Homo sapiens SYT2 (Synaptotagmin-2)

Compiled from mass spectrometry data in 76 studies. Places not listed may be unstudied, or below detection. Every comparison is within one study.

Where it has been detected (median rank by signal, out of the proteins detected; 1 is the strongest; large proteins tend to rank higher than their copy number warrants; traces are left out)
cerebellum | rank 340 of 3700 (5 studies, 100 to 440)
cerebellar cortex | rank 250 of 1500 (1 study)
TT cells | rank 670 of 8100 (1 study)
occipital cortex | rank 470 of 3800 (1 study)
parietal cortex | rank 530 of 3700 (1 study)
temporal lobe | rank 590 of 3800 (1 study)
brainstem | rank 630 of 4000 (1 study)
midbrain organoids | rank 1000 of 6300 (1 study)
brain | rank 1000 of 3800 (3 studies, 480 to 1200)
substantia nigra | rank 1200 of 4800 (3 studies, 1000 to 1600)
oocytes | rank 740 of 1900 (1 study)
NBL-S cells | rank 1100 of 3900 (1 study)
white matter | rank 1100 of 4000 (2 studies, 350 to 1900)
Purkinje cells | rank 1000 of 3400 (1 study)
iPSC-derived dopaminergic neurons | rank 1700 of 8800 (1 study)
temporal cortex | rank 1500 of 4800 (2 studies, 1400 to 1700)
BE(2)-C cells | rank 2100 of 7400 (1 study)
motor cortex | rank 1400 of 3000 (1 study)
prefrontal cortex | rank 2300 of 8500 (1 study)
germinal vesicle oocytes | rank 1900 of 6000 (1 study)
sensorimotor cortex | rank 1400 of 3200 (1 study)
cerebral cortex | rank 2000 of 5500 (3 studies, 1300 to 2800)
paraganglioma | rank 1600 of 3500 (1 study)
medulla oblongata | rank 1500 of 2900 (1 study)
Merkel cell carcinoma xenograft tumor (Homo sapiens with Mus musculus) | rank 2900 of 11000 (1 study)
iPSC-derived neurons | rank 2100 of 5600 (4 studies, 1200 to 3100)
frontal cortex | rank 1800 of 3900 (4 studies, 890 to 2400)
premotor cortex | rank 1800 of 3700 (1 study)
iPSC-derived cortical neurons | rank 2300 of 4600 (1 study)
induced neurons | rank 3000 of 7600 (3 studies, 1000 to 4900)
hippocampal graft (Homo sapiens with Mus musculus) | rank 3000 of 7600 (1 study)
high-grade glioma | rank 2400 of 4600 (1 study)
2-cell embryo | rank 2800 of 6100 (1 study)
COR-L24 cells | rank 3900 of 8500 (1 study)
entorhinal cortex | rank 3000 of 4800 (1 study)
iPSC-derived neuronal cells | rank 3900 of 7600 (1 study)
iPSC-derived neural cells | rank 4200 of 8300 (1 study)
NCI-H660 cells | rank 4500 of 9500 (1 study)
embryonic stem cells | rank 4200 of 6900 (1 study)
induced pluripotent stem cells | rank 4500 of 7800 (9 studies, middle half 3200 to 4700)
SH-SY5Y cells | rank 4500 of 7500 (1 study)
HAP1 cells | rank 4500 of 7100 (3 studies, 4300 to 5700)
MV4-11 cells | rank 4700 of 7400 (1 study)
trophectoderm-like cells | rank 5300 of 8600 (1 study)
embryoid bodies | rank 6300 of 9500 (1 study)

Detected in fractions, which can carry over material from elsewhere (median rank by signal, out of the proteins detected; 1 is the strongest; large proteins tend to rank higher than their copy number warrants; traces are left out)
middle frontal gyrus, membranes | rank 130 of 1700 (1 study)
spinal cord, synaptoneurosomes | rank 450 of 5500 (1 study)
neuroblastoma xenograft, plasma membrane | rank 540 of 4400 (1 study)
frontal cortex, extracellular matrix | rank 250 of 900 (1 study)
angular gyrus, Sarkosyl-soluble fraction | rank 550 of 4000 (1 study)
T128 cells, cell surface | rank 650 of 2800 (1 study)
NBL-S cells, plasma membrane | rank 900 of 4800 (1 study)
angular gyrus, sarkosyl-insoluble fraction | rank 1100 of 7500 (1 study)
cerebral cortex, synaptoneurosomes | rank 990 of 5400 (1 study)
white matter, extracellular vesicles | rank 920 of 3500 (1 study)
SH-SY5Y cells, plasma membrane | rank 1200 of 4600 (1 study)

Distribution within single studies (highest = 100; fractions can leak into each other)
TT cells 100, COR-L24 cells 9, SU.86.86 cells 1

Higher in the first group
cultured human cells (FamC set) | Torin plus CK2 inhibitor vs Torin alone | 1.4-fold (n=4)
cultured human cells (FamB set) | Torin plus CK2 inhibitor vs Torin alone | 1.6-fold (n=4)
human neural stem cells differentiated in culture for 14 days vs human neural stem cells in culture | 14 days of differentiation (PBS) vs undifferentiated | 2.1-fold (n=3)
human HEK293T cells | chronic heat stress 39 °C for 4 days vs 37 °C, wild type | 2.2-fold (n=3)
human hiPSC-derived Ngn2-induced neurons vs human hiPSCs | Ngn2-induced neurons (18 days) vs hiPSCs | quantified only in iN neurons (n=2)
human iPSC-derived NGN2-induced glial-free excitatory neurons (igNeurons) differentiated from iPSCs | day 15 vs day 9 of differentiation | 1.9-fold (n=3)
human iPSC-derived NGN2-induced glial-free excitatory neurons (igNeurons) differentiated from iPSCs | day 40 neurons vs undifferentiated iPSCs | 10-fold (n=3)
human iPSC-derived cells carrying doxycycline-inducible NGN2, cultured feeder-free | day 7 of neuronal induction vs undifferentiated iPSCs | 19-fold (n=3)
human iPSC-derived cells carrying doxycycline-inducible NGN2, cultured feeder-free | day 14 of neuronal induction vs undifferentiated iPSCs | 27-fold (n=3)
human KOLF2.1J iPSCs differentiated into neurons in culture | day 14 of neuronal differentiation vs undifferentiated iPSCs | 2.8-fold (n=5)
human KOLF2.1J iPSCs differentiated into neurons in culture | day 21 of neuronal differentiation vs undifferentiated iPSCs | 4.9-fold (n=5)
human KOLF2.1J iPSCs differentiated into neurons in culture | day 28 of neuronal differentiation vs undifferentiated iPSCs | 7.7-fold (n=5)
human LUHMES cells differentiated towards neurons in culture | day 15 of differentiation vs day 0, wild type | quantified only in WT day 15 (n=3)
neurons differentiated from human pluripotent stem cells | fragile X syndrome vs control | 2-fold (n=4)
human SH-SY5Y neuroblastoma cells | differentiated vs undifferentiated, wild type | quantified only in Diff WT (n=3)

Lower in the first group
10-week cortical organoids differentiated from human induced pluripotent stem cells vs human induced pluripotent stem cells (UCLiOO017-A-1 line) | cortical organoids (IDMA medium) vs undifferentiated iPSCs | quantified only in iPSC (n=3)
cultured human cells (FamC set) | Torin vs DMSO | 1.4-fold (n=4)
cultured human cells (FamB set) | Torin vs DMSO | 1.6-fold (n=4)
embryoid bodies differentiated from human H9 embryonic stem cells vs human H9 embryonic stem cells | embryoid body differentiation vs undifferentiated stem cells | 3.9-fold (n=3)
embryoid bodies differentiated from human HS980 embryonic stem cells vs human HS980 embryonic stem cells | embryoid body differentiation vs undifferentiated stem cells | 3.3-fold (n=3)
human HEK293T cells | chronic heat stress 39 °C for 1 day vs 37 °C, Hsp90α knockout | 2.8-fold (n=3)
human HEK293T cells | chronic heat stress 39 °C for 4 days vs 37 °C, Hsp90α knockout | 2.8-fold (n=3)
human HEK293T cells | chronic heat stress 39 °C for 4 days vs 37 °C, Hsp90β knockout | 2-fold (n=3)
induced hepatocytes differentiated from human iPSCs in culture vs human induced pluripotent stem cells | induced hepatocytes vs iPSCs, both control | 2.3-fold (n=5)
H9 human embryonic stem cells differentiating into induced neurons by NGN2 induction | day 1 vs day 0 of neuronal differentiation | 1.6-fold (n=2)
H9 human embryonic stem cells differentiating into induced neurons by NGN2 induction | day 2 vs day 0 of neuronal differentiation | 1.7-fold (n=2)
H9 human embryonic stem cells differentiating into induced neurons by NGN2 induction | day 4 vs day 0 of neuronal differentiation | 2.3-fold (n=2)
H9 human embryonic stem cells differentiating into induced neurons by NGN2 induction | day 6 vs day 0 of neuronal differentiation | 1.4-fold (n=2); this study has 3 more such comparisons
human iPSC-derived endothelial cells vs human induced pluripotent stem cells | iPSC-derived endothelial cells (day 21) vs undifferentiated iPSCs | quantified only in iPSC (n=3)
human KOLF2.1J iPSCs differentiated into neurons in culture | day 3 of neuronal differentiation vs undifferentiated iPSCs | 2.3-fold (n=5)
human KOLF2.1J iPSCs differentiated into neurons in culture | day 7 of neuronal differentiation vs undifferentiated iPSCs | 2.5-fold (n=5)
human NGN3-inducible iPSC-derived neurons (NGN3m line) differentiated in culture | day 3 vs day 0 of doxycycline-induced NGN3 differentiation | quantified only in Day 0 (n=3)
human NGN3-inducible iPSC-derived neurons (NGN3m line) differentiated in culture | day 5 vs day 0 of doxycycline-induced NGN3 differentiation | quantified only in Day 0 (n=3)
human naive pluripotent stem cells differentiated in 2D culture toward trophectoderm | 2% DMSO vs N2B27 medium without DMSO | 2.1-fold

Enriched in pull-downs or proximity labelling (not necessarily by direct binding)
NeutrAvidin pull-downs of clicked lipid-probe-labelled proteins from human HEK293T cells | YnPal probe vs palmitic acid control | quantified only in YnPal wild type (n=2)
acyl-biotin exchange pull-downs from human HEK293T cells | with hydroxylamine vs without hydroxylamine | quantified only in with hydroxylamine (n=2)

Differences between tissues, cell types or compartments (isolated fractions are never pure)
cortical brain tissue of healthy adult humans | isolated cerebral vessels vs bulk cortical tissue | 6.3-fold lower (n=4)